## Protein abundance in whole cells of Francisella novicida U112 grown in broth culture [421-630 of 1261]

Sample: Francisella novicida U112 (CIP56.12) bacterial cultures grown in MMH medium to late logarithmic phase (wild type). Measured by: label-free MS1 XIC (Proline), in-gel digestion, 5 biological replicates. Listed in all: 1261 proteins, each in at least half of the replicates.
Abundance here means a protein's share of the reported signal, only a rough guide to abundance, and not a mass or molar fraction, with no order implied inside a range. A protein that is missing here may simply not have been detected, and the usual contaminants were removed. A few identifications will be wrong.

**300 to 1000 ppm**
id,protein
bioB,Biotin synthase
bioD,ATP-dependent dethiobiotin synthetase BioD
dxr,1-deoxy-D-xylulose 5-phosphate reductoisomerase
FTN_0091,Uncharacterized protein
FTN_0110,
FTN_0124,
FTN_0275,Uncharacterized protein
FTN_0429,Uncharacterized protein
FTN_0698,Glutathione peroxidase
FTN_0804,
FTN_0807,Short chain dehydrogenase
FTN_0808,Acetoacetate decarboxylase
FTN_0902,
FTN_1048,
FTN_1158,Methyltransferase
FTN_1219,
FTN_1229,Cytokinin riboside 5'-monophosphate phosphoribohydrolase
FTN_1268,Uncharacterized protein
FTN_1309,
FTN_1325,
FTN_1360,
FTN_1474,
FTN_1496,
FTN_1535,Short chain dehydrogenase
FTN_1547,Ancillary SecYEG translocon subunit
FTN_1564,Fatty acid desaturase
FTN_1595,
FTN_1603,
FTN_1604,
FTN_1643,Glutaredoxin
FTN_1703,
FTN_1704,
FTN_1705,"Peptidase, U32 family"
FTN_1731,
FTN_1769,"Heat shock protein, HSP20 family"
gcvPA,Probable glycine dehydrogenase (decarboxylating) subunit 1
lpxB,Lipid-A-disaccharide synthase
mnmG,tRNA uridine 5-carboxymethylaminomethyl modification enzyme MnmG
pyrH,Uridylate kinase
upp,Uracil phosphoribosyltransferase

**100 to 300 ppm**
id,name
aroB,3-dehydroquinate synthase
aroC,Chorismate synthase
cas12a,CRISPR-associated endonuclease Cas12a
cas9,CRISPR-associated endonuclease Cas9
dnaA,Chromosomal replication initiator protein DnaA
dxs,1-deoxy-D-xylulose-5-phosphate synthase
engB,Probable GTP-binding protein EngB
FTN_0019,
FTN_0022,Histidine acid phosphatase
FTN_0032,Uncharacterized protein
FTN_0035,
FTN_0043,Type VI secretion system contractile sheath large subunit
FTN_0059,
FTN_0071,LPS fatty acid acyltransferase
FTN_0078,
FTN_0111,
FTN_0126,
FTN_0132,Uncharacterized protein
FTN_0149,Peptidase M14 domain-containing protein
FTN_0166,
FTN_0167,
FTN_0179,
FTN_0203,Uncharacterized protein
FTN_0204,MoxR-like ATPase
FTN_0289,
FTN_0322,VacJ like lipoprotein
FTN_0325,Uncharacterized protein
FTN_0343,Aminotransferase
FTN_0347,
FTN_0352,
FTN_0393,Uncharacterized protein
FTN_0412,
FTN_0428,Uncharacterized protein
FTN_0433,
FTN_0434,
FTN_0436,Lipolytic enzyme
FTN_0458,
FTN_0477,Uncharacterized protein
FTN_0490,
FTN_0492,
FTN_0493,
FTN_0496,
FTN_0504,Lysine decarboxylase
FTN_0524,
FTN_0553,
FTN_0572,
FTN_0588,Asparaginase
FTN_0597,Protein-disulfide isomerase
FTN_0612,
FTN_0615,Uncharacterized protein
FTN_0627,
FTN_0629,
FTN_0632,Deoxyguanosinetriphosphate triphosphohydrolase-like protein
FTN_0635,Serine-type D-Ala-D-Ala carboxypeptidase
FTN_0646,
FTN_0684,HIT family protein
FTN_0685,
FTN_0686,
FTN_0688,
FTN_0692,
FTN_0695,
FTN_0713,
FTN_0728,Predicted Co/Zn/Cd cation transporter
FTN_0729,
FTN_0730,
FTN_0745,Uncharacterized protein
FTN_0774,
FTN_0819,"6-hydroxymethyl-7,8-dihydropterin pyrophosphokinase/dihydropteroate synthase"
FTN_0826,Aldo/keto reductase family protein
FTN_0828,Uncharacterized protein
FTN_0833,UPF0145 protein FTN_0833
FTN_0840,
FTN_0851,
FTN_0852,
FTN_0874,Iron-sulfur cluster carrier protein
FTN_0900,Uncharacterized protein
FTN_0901,Isomerase
FTN_0905,
FTN_0908,UPF0250 protein FTN_0908
FTN_0915,Uncharacterized protein
FTN_0922,
FTN_0946,
FTN_0956,
FTN_0957,Short chain dehydrogenase
FTN_0974,Haloacid dehalogenase-like hydrolase
FTN_1001,Thiol:disulfide interchange protein
FTN_1018,Aldolase/adducin class II family protein
FTN_1028,Probable transcriptional regulatory protein FTN_1028
FTN_1064,PhoH-like protein
FTN_1066,Magnesium and cobalt efflux protein CorC
FTN_1068,Uncharacterized protein
FTN_1091,
FTN_1094,
FTN_1101,Uncharacterized protein
FTN_1115,
FTN_1128,
FTN_1137,
FTN_1163,Oligoketide cyclase/lipid transport protein
FTN_1170,Uncharacterized protein
FTN_1171,DUF403 domain-containing protein
FTN_1177,
FTN_1192,Chitin-binding protein
FTN_1198,
FTN_1201,
FTN_1221,
FTN_1276,Membrane fusion protein
FTN_1277,Outer membrane efflux protein
FTN_1283,
FTN_1319,
FTN_1348,Acetyltransferase
FTN_1355,
FTN_1384,
FTN_1391,
FTN_1405,ATP-binding cassette (ABC) superfamily protein
FTN_1418,
FTN_1427,
FTN_1436,
FTN_1447,Uncharacterized protein
FTN_1458,DUF3833 domain-containing protein
FTN_1467,
FTN_1476,Cell division protein ZipA
FTN_1481,
FTN_1491,site-specific DNA-methyltransferase (adenine-specific)
FTN_1542,UPF0246 protein FTN_1542
FTN_1548,
FTN_1550,
FTN_1557,2-oxoglutarate-dependent ethylene/succinate-forming enzyme
FTN_1593,
FTN_1601,
FTN_1615,Uncharacterized protein
FTN_1618,Uncharacterized protein
FTN_1619,
FTN_1622,
FTN_1624,Uncharacterized protein
FTN_1652,
FTN_1676,
FTN_1688,Uncharacterized protein
FTN_1692,Membrane fusion protein
FTN_1693,ATP-binding cassette (ABC) superfamily protein
FTN_1695,Uncharacterized protein
FTN_1713,Uncharacterized protein
FTN_1738,Metal-dependent carboxypeptidase
FTN_1748,Ferredoxin
FTN_1749,Acyltransferase
FTN_1767,
glgA,Glycogen synthase
glgB,"1,4-alpha-glucan branching enzyme GlgB"
gloB,Hydroxyacylglutathione hydrolase
gpsA,Glycerol-3-phosphate dehydrogenase [NAD(P)+]
hemF,Oxygen-dependent coproporphyrinogen-III oxidase
hisS,Histidine--tRNA ligase
ispH,4-hydroxy-3-methylbut-2-enyl diphosphate reductase
kdsB,3-deoxy-manno-octulosonate cytidylyltransferase
lipA,Lipoyl synthase
lptD,LPS-assembly protein LptD
mutS,DNA mismatch repair protein MutS
nuoB,NADH-quinone oxidoreductase subunit B
nuoI,NADH-quinone oxidoreductase subunit I
prfC,Peptide chain release factor 3
purT,Formate-dependent phosphoribosylglycinamide formyltransferase
rbfA,Ribosome-binding factor A
rlmD,23S rRNA (uracil(1939)-C(5))-methyltransferase RlmD
rlmL,Ribosomal RNA large subunit methyltransferase K/L
rlmN,Dual-specificity RNA methyltransferase RlmN
rpmC,Large ribosomal subunit protein uL29
rpmD,Large ribosomal subunit protein uL30
rpoZ,DNA-directed RNA polymerase subunit omega
ruvB,Holliday junction branch migration complex subunit RuvB
tgt,Queuine tRNA-ribosyltransferase
trhO,tRNA uridine(34) hydroxylase